## Proteome of control mouse brain from a SARS-CoV-2 infection study (rows 1–486 of 5840)

Whole brains were taken from control mice that served as the baseline for a study of SARS-CoV-2. Proteins were extracted from formalin-fixed tissue and measured by label-free data-independent mass spectrometry.

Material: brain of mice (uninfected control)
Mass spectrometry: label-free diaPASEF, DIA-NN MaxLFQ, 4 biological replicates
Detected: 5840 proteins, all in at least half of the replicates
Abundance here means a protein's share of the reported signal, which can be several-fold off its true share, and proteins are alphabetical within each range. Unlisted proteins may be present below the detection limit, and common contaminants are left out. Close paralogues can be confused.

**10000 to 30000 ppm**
gene	protein name
Actb/Actg1	Actin, cytoplasmic 1
Pkm	Pyruvate kinase PKM

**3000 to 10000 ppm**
symbol	protein name
Aco2	Aconitate hydratase, mitochondrial
Aldoa	Fructose-bisphosphate aldolase A
Atp1a1	Sodium/potassium-transporting ATPase subunit alpha-1
Atp1a2	Sodium/potassium-transporting ATPase subunit alpha-2
Atp1a3	Sodium/potassium-transporting ATPase subunit alpha-3
Atp1b1	Sodium/potassium-transporting ATPase subunit beta-1
Atp5f1a	ATP synthase F(1) complex subunit alpha, mitochondrial
Atp5f1b	ATP synthase F(1) complex catalytic subunit beta, mitochondrial
Atp6v1a	V-type proton ATPase catalytic subunit A
Calm1/Calm2/Calm3	Calmodulin-1
Camk2a	Calcium/calmodulin-dependent protein kinase type II subunit alpha
Ckb	Creatine kinase B-type
Cltc	Clathrin heavy chain 1
Cnp	2',3'-cyclic-nucleotide 3'-phosphodiesterase
Dpysl2	Dihydropyrimidinase-related protein 2
Gapdh	Glyceraldehyde-3-phosphate dehydrogenase
Glul	Glutamine synthetase
Gnao1	Guanine nucleotide-binding protein G(o) subunit alpha
Got1	Aspartate aminotransferase, cytoplasmic
H2ac1	Histone H2A
H2ac21	Histone H2A type 2-B
H2bc18	Histone H2B type 2-B
H3-5/H3c1/H3c2/…	Histone H3.3C
H4c1	Histone H4
Hbb-bs	Beta-globin
Hspa8	Heat shock cognate 71 kDa protein
Ldhb	L-lactate dehydrogenase B chain
Mbp	Myelin basic protein
Mdh1	Malate dehydrogenase, cytoplasmic
Mdh2	Malate dehydrogenase, mitochondrial
Mif	Macrophage migration inhibitory factor
Mog	Myelin-oligodendrocyte glycoprotein
Mtco2	Cytochrome c oxidase subunit 2
Nefl	Neurofilament light polypeptide
Nsf	Vesicle-fusing ATPase
Pdha1	Pyruvate dehydrogenase E1 component subunit alpha, somatic form, mitochondrial
Plp1	Myelin proteolipid protein
Ppia	Peptidyl-prolyl cis-trans isomerase A
Rtn3	Reticulon-3
Slc25a4	ADP/ATP translocase 1
Slc25a5	ADP/ATP translocase 2
Sptan1	Spectrin alpha chain, non-erythrocytic 1
Stxbp1	Syntaxin-binding protein 1
Thy1	Thy-1 membrane glycoprotein
Tpi1	Triosephosphate isomerase
Tuba4a	Tubulin alpha-4A chain
Ywhae	14-3-3 protein epsilon
Ywhaz	14-3-3 protein zeta/delta

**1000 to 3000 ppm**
gene	description
Abat	4-aminobutyrate aminotransferase, mitochondrial
Actbl2	Beta-actin-like protein 2
Add1	Alpha-adducin
Ahcyl2/Ahcyl1	Putative adenosylhomocysteinase 3
Ak1	Adenylate kinase isoenzyme 1
Alb	Albumin
Amph	Amphiphysin
Anxa5	Annexin A5
Ap2a1	AP-2 complex subunit alpha-1
Ap2m1	AP-2 complex subunit mu
Ap2s1	AP-2 complex subunit sigma
Arf2	ADP-ribosylation factor 2
Arf4/Arf5/Arf2	ADP-ribosylation factor 4
Arpc3	Actin-related protein 2/3 complex subunit 3
Atp1b2	Sodium/potassium-transporting ATPase subunit beta-2
Atp2b1	Plasma membrane calcium-transporting ATPase 1
Atp4a/Atp1a3/Atp1a2/…	Potassium-transporting ATPase alpha chain 1
Atp5f1c	ATP synthase F(1) complex subunit gamma, mitochondrial
Atp5mf	ATP synthase F(0) complex subunit f, mitochondrial
Atp5pb	ATP synthase peripheral stalk subunit b, mitochondrial
Atp5pd	ATP synthase peripheral stalk subunit d, mitochondrial
Atp6v0a1	V-type proton ATPase 116 kDa subunit a 1
Atp6v0d1	V-type proton ATPase subunit d 1
Atp6v1b2	V-type proton ATPase subunit B, brain isoform
Atp6v1e1	V-type proton ATPase subunit E 1
Basp1	Brain acid soluble protein 1
Bcan	Brevican core protein
Bdh1	D-beta-hydroxybutyrate dehydrogenase, mitochondrial
Ca2	Carbonic anhydrase 2
Canx	Calnexin
Cdc42	Cell division control protein 42 homolog
Cfl1	Cofilin-1
Ckmt1	Creatine kinase U-type, mitochondrial
Cldn11	Claudin-11
Coro1a	Coronin-1A
Cox4i1	Cytochrome c oxidase subunit 4 isoform 1, mitochondrial
Cox5a	Cytochrome c oxidase subunit 5A, mitochondrial
Cox5b	Cytochrome c oxidase subunit 5B, mitochondrial
Cox6c	Cytochrome c oxidase subunit 6C
Cs	Citrate synthase, mitochondrial
Cyc1	Cytochrome c1, heme protein, mitochondrial
Dlat	Dihydrolipoyllysine-residue acetyltransferase component of pyruvate dehydrogenase complex, mitochondrial
Dnm1	Dynamin-1
Dync1h1	Cytoplasmic dynein 1 heavy chain 1
Eef1a1/Eef1a2	Elongation factor 1-alpha 1
Eef1a2	Elongation factor 1-alpha 2
Eno1	Alpha-enolase
Eno2	Gamma-enolase
Fabp3	Fatty acid-binding protein, heart
Fabp5	Fatty acid-binding protein 5
Gda	Guanine deaminase
Gdi1	Rab GDP dissociation inhibitor alpha
Glo1	Lactoylglutathione lyase
Gnb1	Guanine nucleotide-binding protein G(I)/G(S)/G(T) subunit beta-1
Got2	Aspartate aminotransferase, mitochondrial
Gpi	Glucose-6-phosphate isomerase
Gpm6a	Neuronal membrane glycoprotein M6-a
Gstm1	Glutathione S-transferase Mu 1
Gstm5	Glutathione S-transferase Mu 5
Hba	Hemoglobin subunit alpha
Hbb-b2	Hemoglobin subunit beta-2
Hk1	Hexokinase-1
Hnrnpa2b1	Heterogeneous nuclear ribonucleoproteins A2/B1
Hnrnpk	Heterogeneous nuclear ribonucleoprotein K
Hsp90aa1	Heat shock protein HSP 90-alpha
Hsp90ab1	Heat shock protein HSP 90-beta
Hspd1	60 kDa heat shock protein, mitochondrial
Hspe1	10 kDa heat shock protein, mitochondrial
Idh3a	Isocitrate dehydrogenase [NAD] subunit alpha, mitochondrial
Ina	Alpha-internexin
Ldha	L-lactate dehydrogenase A chain
Lsamp	Limbic system-associated membrane protein
Mag	Myelin-associated glycoprotein
Map1a	Microtubule-associated protein 1A
Mapk1	Mitogen-activated protein kinase 1
Ncam1	Neural cell adhesion molecule 1
Ncdn	Neurochondrin
Ndufb4	NADH dehydrogenase [ubiquinone] 1 beta subcomplex subunit 4
Ndufb6	NADH dehydrogenase [ubiquinone] 1 beta subcomplex subunit 6
Ndufv1	NADH dehydrogenase [ubiquinone] flavoprotein 1, mitochondrial
Nefm	Neurofilament medium polypeptide
Nptn	Neuroplastin
Ogdh	2-oxoglutarate dehydrogenase complex component E1
Pcp4	Calmodulin regulator protein PCP4
Pebp1	Phosphatidylethanolamine-binding protein 1
Pgam1	Phosphoglycerate mutase 1
Pgk1	Phosphoglycerate kinase 1
Pgk2/Pgk1	Phosphoglycerate kinase 2
Ppp3ca	Protein phosphatase 3 catalytic subunit alpha
Ppp3r1	Calcineurin subunit B type 1
Prdx2	Peroxiredoxin-2
Prdx5	Peroxiredoxin-5, mitochondrial
Prdx6	Peroxiredoxin-6
Pura	Transcriptional activator protein Pur-alpha
Rab3a	Ras-related protein Rab-3A
Rac3/Rac1	Ras-related C3 botulinum toxin substrate 3
Rps27a	Ubiquitin-ribosomal protein eS31 fusion protein
Rtn1	Reticulon-1
Septin5	Septin-5
Septin7	Septin-7
Sirpa	Tyrosine-protein phosphatase non-receptor type substrate 1
Sirt2	NAD-dependent protein deacetylase sirtuin-2
Slc1a2	Excitatory amino acid transporter 2
Slc1a3	Excitatory amino acid transporter 1
Slc25a3	Solute carrier family 25 member 3
Slc3a2	Amino acid transporter heavy chain SLC3A2
Snap25	Synaptosomal-associated protein 25
Sncb	Beta-synuclein
Sod1	Superoxide dismutase [Cu-Zn]
Sptbn1	Spectrin beta chain, non-erythrocytic 1
Stmn1	Stathmin
Stx1a	Syntaxin-1A
Stx1b	Syntaxin-1B
Sv2a	Synaptic vesicle glycoprotein 2A
Syn1	Synapsin-1
Syn2	Synapsin-2
Syp	Synaptophysin
Syt1	Synaptotagmin-1
Tagln3	Transgelin-3
Tkt	Transketolase
Tnr	Tenascin-R
Tppp	Tubulin polymerization-promoting protein
Trap1	Heat shock protein 75 kDa, mitochondrial
Tuba1a	Tubulin alpha-1A chain
Tuba1c	Tubulin alpha-1C chain
Tubb2a/Tubb2b	Tubulin beta-2A chain
Tubb3	Tubulin beta-3 chain
Tubb4a	Tubulin beta-4A chain
Tubb4b/Tubb5/Tubb2a/…	Tubulin beta-4B chain
Tubb5	Tubulin beta-5 chain
Tubb6/Tubb3	Tubulin beta-6 chain
Ube2n	Ubiquitin-conjugating enzyme E2 N
Ube2v1/Ube2v2	Ubiquitin-conjugating enzyme E2 variant 1
Uchl1	Ubiquitin carboxyl-terminal hydrolase isozyme L1
Uqcr10	Cytochrome b-c1 complex subunit 9
Uqcrc1	Cytochrome b-c1 complex subunit 1, mitochondrial
Uqcrfs1	Cytochrome b-c1 complex subunit Rieske, mitochondrial
Vamp2/Vamp1	Vesicle-associated membrane protein 2
Vdac1	Non-selective voltage-gated ion channel VDAC1
Vdac2	Non-selective voltage-gated ion channel VDAC2
Ywhab	14-3-3 protein beta/alpha
Ywhag	14-3-3 protein gamma
Ywhah	14-3-3 protein eta

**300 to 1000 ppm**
gene name	protein
Acat1	Acetyl-CoA acetyltransferase, mitochondrial
Acp1	Low molecular weight phosphotyrosine protein phosphatase
Actn1	Alpha-actinin-1
Actn4	Alpha-actinin-4
Actr1a/Actr1b	Alpha-centractin
Actr1b	Beta-centractin
Adam22	Disintegrin and metalloproteinase domain-containing protein 22
Add2	Beta-adducin
Adgb	Androglobin
Ahcyl1	S-adenosylhomocysteine hydrolase-like protein 1
Akr1a1	Aldo-keto reductase family 1 member A1
Aldh2	Aldehyde dehydrogenase, mitochondrial
Aldh5a1	Succinate-semialdehyde dehydrogenase, mitochondrial
Aldoc	Fructose-bisphosphate aldolase C
Ank2	Ankyrin-2
Anxa6	Annexin A6
Ap1b1/Ap2b1	AP-1 complex subunit beta-1
Ap2a2	AP-2 complex subunit alpha-2
Ap2b1	AP-2 complex subunit beta
Apoe	Apolipoprotein E
Arhgdia	Rho GDP-dissociation inhibitor 1
Arpc1a	Actin-related protein 2/3 complex subunit 1A
Arpc2	Actin-related protein 2/3 complex subunit 2
Atl1	Atlastin-1
Atp2a2	Sarcoplasmic/endoplasmic reticulum calcium ATPase 2
Atp2b2	Plasma membrane calcium-transporting ATPase 2
Atp5if1	ATPase inhibitor, mitochondrial
Atp5pf	ATP synthase peripheral stalk subunit F6, mitochondrial
Atp5po	ATP synthase peripheral stalk subunit OSCP, mitochondrial
Atp6v1c1	V-type proton ATPase subunit C 1
Atp6v1d	V-type proton ATPase subunit D
Atp6v1f	V-type proton ATPase subunit F
Atp6v1h	V-type proton ATPase subunit H
Bin1	Myc box-dependent-interacting protein 1
Bpnt1	3'(2'),5'-bisphosphate nucleotidase 1
Bsg	Basigin
Cadm2	Cell adhesion molecule 2
Cadps	Calcium-dependent secretion activator 1
Calr	Calreticulin
Camk2b	Calcium/calmodulin-dependent protein kinase type II subunit beta
Camkv	CaM kinase-like vesicle-associated protein
Cand1	Cullin-associated NEDD8-dissociated protein 1
Cap2	Adenylyl cyclase-associated protein 2
Capza2	F-actin-capping protein subunit alpha-2
Cbr1	Carbonyl reductase [NADPH] 1
Cct2	T-complex protein 1 subunit beta
Cend1	Cell cycle exit and neuronal differentiation protein 1
Cisd1	CDGSH iron-sulfur domain-containing protein 1
Clta	Clathrin light chain A
Cltb	Clathrin light chain B
Cmpk1	UMP-CMP kinase
Cntn1	Contactin-1
Cotl1	Coactosin-like protein
Cox6b1	Cytochrome c oxidase subunit 6B1
Cox7b	Cytochrome c oxidase subunit 7B, mitochondrial
Cplx2	Complexin-2
Cpne6	Copine-6
Crmp1	Dihydropyrimidinase-related protein 1
Csrp1	Cysteine and glycine-rich protein 1
Ctnna2	Catenin alpha-2
Cyb5r3	NADH-cytochrome b5 reductase 3
Cycs	Cytochrome c, somatic
Cyrib	CYFIP-related Rac1 interactor B
Dbi	Acyl-CoA-binding protein
Dbn1	Drebrin
Dctn2	Dynactin subunit 2
Ddt	D-dopachrome decarboxylase
Ddx39b	Spliceosome RNA helicase Ddx39b
Dld	Dihydrolipoyl dehydrogenase, mitochondrial
Dlg4	Disks large homolog 4
Dlst	Dihydrolipoyllysine-residue succinyltransferase component of 2-oxoglutarate dehydrogenase complex, mitochondrial
Dmtn	Dematin
Dmxl2	DmX-like protein 2
Dnaja1	DnaJ homolog subfamily A member 1
Dnajc5	DnaJ homolog subfamily C member 5
Dnm1l	Dynamin-1-like protein
Dnm3	Dynamin-3
Dstn	Destrin
Eef1g	Elongation factor 1-gamma
Eef2	Elongation factor 2
Efhd2	EF-hand domain-containing protein D2
Ehd3	EH domain-containing protein 3
Eif4a2	Eukaryotic initiation factor 4A-II
Eif5a	Eukaryotic translation initiation factor 5A-1
Endod1	Endonuclease domain-containing 1 protein
Epb41l2	Band 4.1-like protein 2
Epb41l3	Band 4.1-like protein 3
Fh	Fumarate hydratase, mitochondrial
Fhl1	Four and a half LIM domains protein 1
Fscn1	Fascin
Fth1	Ferritin heavy chain
Gatd3	Glutamine amidotransferase-like class 1 domain-containing protein 3, mitochondrial
Gdap1l1	Ganglioside-induced differentiation-associated protein 1-like 1
Gdi2	Rab GDP dissociation inhibitor beta
Gfap	Glial fibrillary acidic protein
Gja1	Gap junction alpha-1 protein
Gls	Glutaminase kidney isoform, mitochondrial
Glud1	Glutamate dehydrogenase 1, mitochondrial
Gnb2	Guanine nucleotide-binding protein G(I)/G(S)/G(T) subunit beta-2
Gng12	Guanine nucleotide-binding protein G(I)/G(S)/G(O) subunit gamma-12
Gpd1l	Glycerol-3-phosphate dehydrogenase 1-like protein
Gpd2	Glycerol-3-phosphate dehydrogenase, mitochondrial
H1-0	Histone H1.0
H1-4	Histone H1.4
Hadhb	Trifunctional enzyme subunit beta, mitochondrial
Hagh	Hydroxyacylglutathione hydrolase, mitochondrial
Hint1	Adenosine 5'-monophosphoramidase HINT1
Hmgb1	High mobility group protein B1
Hnrnpa3	Heterogeneous nuclear ribonucleoprotein A3
Hnrnpd	Heterogeneous nuclear ribonucleoprotein D0
Hnrnpu	Heterogeneous nuclear ribonucleoprotein U
Hpca	Neuron-specific calcium-binding protein hippocalcin
Hsp90b1	Endoplasmin
Hspa12a	Heat shock 70 kDa protein 12A
Hspa5	Endoplasmic reticulum chaperone BiP
Hspa9	Stress-70 protein, mitochondrial
Icam5	Intercellular adhesion molecule 5
Idh3b	Isocitrate dehydrogenase
Idh3g	Isocitrate dehydrogenase [NAD] subunit gamma 1, mitochondrial
Igsf8	Immunoglobulin superfamily member 8
Immt	MICOS complex subunit Mic60
Impa1	Inositol monophosphatase 1
Kiaa0513	Uncharacterized protein KIAA0513
Lancl1	Glutathione S-transferase LANCL1
Lancl2	LanC-like protein 2
Lap3	Cytosol aminopeptidase
Lasp1	LIM and SH3 domain protein 1
Lin7a	Protein lin-7 homolog A
Ly6h	Lymphocyte antigen 6H
Map1b	Microtubule-associated protein 1B
Map2	Microtubule-associated protein 2
Map2k1	Dual specificity mitogen-activated protein kinase kinase 1
Map6	Microtubule-associated protein 6
Mapre3	Microtubule-associated protein RP/EB family member 3
Mapt	Microtubule-associated protein tau
Matr3	Matrin-3
Mgll	Monoglyceride lipase
Mtnd1	NADH-ubiquinone oxidoreductase chain 1
Myl6	Myosin light polypeptide 6
Myo5a	Unconventional myosin-Va
Nap1l1	Nucleosome assembly protein 1-like 1
Nap1l4	Nucleosome assembly protein 1-like 4
Napb	Beta-soluble NSF attachment protein
Napg	Gamma-soluble NSF attachment protein
Ncan	Neurocan core protein
Ndrg2	Protein NDRG2
Ndufa10	NADH dehydrogenase [ubiquinone] 1 alpha subcomplex subunit 10, mitochondrial
Ndufa13	NADH dehydrogenase [ubiquinone] 1 alpha subcomplex subunit 13
Ndufa2	NADH dehydrogenase [ubiquinone] 1 alpha subcomplex subunit 2
Ndufa4	Cytochrome c oxidase subunit NDUFA4
Ndufa7	NADH dehydrogenase [ubiquinone] 1 alpha subcomplex subunit 7
Ndufa9	NADH dehydrogenase [ubiquinone] 1 alpha subcomplex subunit 9, mitochondrial
Ndufc2	NADH dehydrogenase [ubiquinone] 1 subunit C2
Ndufs1	NADH-ubiquinone oxidoreductase 75 kDa subunit, mitochondrial
Ndufs2	NADH dehydrogenase [ubiquinone] iron-sulfur protein 2, mitochondrial
Ndufs3	NADH dehydrogenase [ubiquinone] iron-sulfur protein 3, mitochondrial
Ndufs4	NADH dehydrogenase [ubiquinone] iron-sulfur protein 4, mitochondrial
Ndufs7	NADH dehydrogenase [ubiquinone] iron-sulfur protein 7, mitochondrial
Ndufs8	NADH dehydrogenase [ubiquinone] iron-sulfur protein 8, mitochondrial
Ndufv2	NADH dehydrogenase [ubiquinone] flavoprotein 2, mitochondrial
Necap1	Adaptin ear-binding coat-associated protein 1
Nefh	Neurofilament heavy polypeptide
Negr1	Neuronal growth regulator 1
Nfasc	Neurofascin
Nipsnap1	Protein NipSnap homolog 1
Nme1	Nucleoside diphosphate kinase A
Nme2	Nucleoside diphosphate kinase B
Npepps	Puromycin-sensitive aminopeptidase
Ntm	Neurotrimin
Nup85	Nuclear pore complex protein Nup85
Ogdhl	oxoglutarate dehydrogenase (succinyl-transferring)
Otub1	Ubiquitin thioesterase OTUB1
Pabpc1	Polyadenylate-binding protein 1
Pacsin1	Protein kinase C and casein kinase substrate in neurons protein 1
Pafah1b1	Platelet-activating factor acetylhydrolase IB subunit beta
Pafah1b2	Platelet-activating factor acetylhydrolase IB subunit alpha2
Palm	Paralemmin-1
Park7	Parkinson disease protein 7 homolog
Pc	Pyruvate carboxylase, mitochondrial
Pdhb	Pyruvate dehydrogenase E1 component subunit beta, mitochondrial
Pdia3	Protein disulfide-isomerase A3
Pdxp	Chronophin
Pea15	Astrocytic phosphoprotein PEA-15
Pfkm	ATP-dependent 6-phosphofructokinase, muscle type
Pfn2	Profilin-2
Pgrmc1	Membrane-associated progesterone receptor component 1
Phb1	Prohibitin 1
Phf24	PHD finger protein 24
Phgdh	D-3-phosphoglycerate dehydrogenase
Phyhip	Phytanoyl-CoA hydroxylase-interacting protein
Plcb1	1-phosphatidylinositol 4,5-bisphosphate phosphodiesterase beta-1
Plec	Plectin
Ppa1	Inorganic pyrophosphatase
Ppib	Peptidyl-prolyl cis-trans isomerase B
Ppm1e	Protein phosphatase 1E
Ppp1ca/Ppp1cb/Ppp1cc	Serine/threonine-protein phosphatase PP1-alpha catalytic subunit
Ppp2cb/Ppp2ca	Serine/threonine-protein phosphatase 2A catalytic subunit beta isoform
Ppp2r1a	Serine/threonine-protein phosphatase 2A 65 kDa regulatory subunit A alpha isoform
Prdx1	Peroxiredoxin-1
Prdx3	Thioredoxin-dependent peroxide reductase, mitochondrial
Prkaca/Prkacb	cAMP-dependent protein kinase catalytic subunit alpha
Prkar2b	cAMP-dependent protein kinase type II-beta regulatory subunit
Prkcb	Protein kinase C beta type
Prkcg	Protein kinase C gamma type
Prrt2	Proline-rich transmembrane protein 2
Psap	Prosaposin
Psip1	PC4 and SFRS1-interacting protein
Psmb2	Proteasome subunit beta type-2
Pygb	Glycogen phosphorylase, brain form
Qdpr	Dihydropteridine reductase
Rab10	Ras-related protein Rab-10
Rab11b	Ras-related protein Rab-11B
Rab14	Ras-related protein Rab-14
Rab15	Ras-related protein Rab-15
Rab2a	Ras-related protein Rab-2A
Rab7a	Ras-related protein Rab-7a
Rac1	Ras-related C3 botulinum toxin substrate 1
Ran	GTP-binding nuclear protein Ran
Rap1a/Rap1b	Ras-related protein Rap-1A
Rap1gds1	Rap1 GTPase-GDP dissociation stimulator 1
Rhoa	Transforming protein RhoA
Rhob	Rho-related GTP-binding protein RhoB
Rph3a	Rabphilin-3A
Rpl10	Large ribosomal subunit protein uL16
Rpl12	Large ribosomal subunit protein uL11
Rpl18	Large ribosomal subunit protein eL18
Rpl6	Large ribosomal subunit protein eL6
Rps18	Small ribosomal subunit protein uS13
Rps20	Small ribosomal subunit protein uS10
Rps26	Small ribosomal subunit protein eS26
Rps4x	Small ribosomal subunit protein eS4
Rps7	Small ribosomal subunit protein eS7
Rps9	Small ribosomal subunit protein uS4
Rtn4	Reticulon-4
S100b	Protein S100-B
Samm50	Sorting and assembly machinery component 50 homolog
Sars1	Serine--tRNA ligase, cytoplasmic
Scn3a/Scn2a	Sodium channel protein type 3 subunit alpha
Scrn1	Secernin-1
Sdha	Succinate dehydrogenase [ubiquinone] flavoprotein subunit, mitochondrial
Sdhb	Succinate dehydrogenase [ubiquinone] iron-sulfur subunit, mitochondrial
Sepsecs	O-phosphoseryl-tRNA(Sec) selenium transferase
Septin11	Septin-11
Septin3	Neuronal-specific septin-3
Septin8	Septin-8
Sfpq	Splicing factor, proline- and glutamine-rich
Sfxn3	Sideroflexin-3
Sh3bgrl3	SH3 domain-binding glutamic acid-rich-like protein 3
Sh3gl2	Endophilin-A1
Sh3glb2	Endophilin-B2
Slc12a5	Solute carrier family 12 member 5
Slc17a7	Vesicular glutamate transporter 1
Slc25a12	Electrogenic aspartate/glutamate antiporter SLC25A12, mitochondrial
Slc25a22	Mitochondrial glutamate carrier 1
Slc2a1	Solute carrier family 2, facilitated glucose transporter member 1
Slc32a1	Vesicular inhibitory amino acid transporter
Slc4a10	Sodium-driven chloride bicarbonate exchanger
Slc4a4	Electrogenic sodium bicarbonate cotransporter 1
Snap91	Clathrin coat assembly protein AP180
Snca	Alpha-synuclein
Snph	Syntaphilin
Sod2	Superoxide dismutase [Mn], mitochondrial
Sptbn2	Spectrin beta chain
Srsf3	Serine/arginine-rich splicing factor 3
Stip1	Stress-induced-phosphoprotein 1
Sucla2	Succinate--CoA ligase [ADP-forming] subunit beta, mitochondrial
Suclg1	Succinate--CoA ligase [ADP/GDP-forming] subunit alpha, mitochondrial
Sv2b	Synaptic vesicle glycoprotein 2B
Syngap1	Ras/Rap GTPase-activating protein SynGAP
Syngr1	Synaptogyrin-1
Syngr3	Synaptogyrin-3
Synj1	Synaptojanin-1
Tcp1	T-complex protein 1 subunit alpha
Tom1l2	TOM1-like protein 2
Tomm70	Mitochondrial import receptor subunit TOM70
Tpm1	Tropomyosin alpha-1 chain
Tpm3	Tropomyosin alpha-3 chain
Tpt1	Translationally-controlled tumor protein
Tufm	Elongation factor Tu, mitochondrial
Txn	Thioredoxin
Txnl1	Thioredoxin-like protein 1
Uba1	Ubiquitin-like modifier-activating enzyme 1
Uba1y/Uba1	Ubiquitin-like modifier-activating enzyme 1 Y
Uqcrb	Cytochrome b-c1 complex subunit 7
Uqcrc2	Cytochrome b-c1 complex subunit 2, mitochondrial
Uqcrq	Cytochrome b-c1 complex subunit 8
Usp5	Ubiquitin carboxyl-terminal hydrolase 5
Vapa	Vesicle-associated membrane protein-associated protein A
Vcp	Transitional endoplasmic reticulum ATPase
Vps35	Vacuolar protein sorting-associated protein 35
Vsnl1	Visinin-like protein 1
Wasf1	Actin-binding protein WASF1
Wdr1	WD repeat-containing protein 1

The most abundant proteins are typical of brain: myelin components (myelin basic protein, PLP1, CNP, MOG), neuronal proteins such as neurofilament light chain, syntaxin-binding protein 1 and CaMKII alpha, and the astrocyte enzyme glutamine synthetase, alongside glycolytic and mitochondrial energy enzymes. Beta-globin comes from blood remaining in the tissue.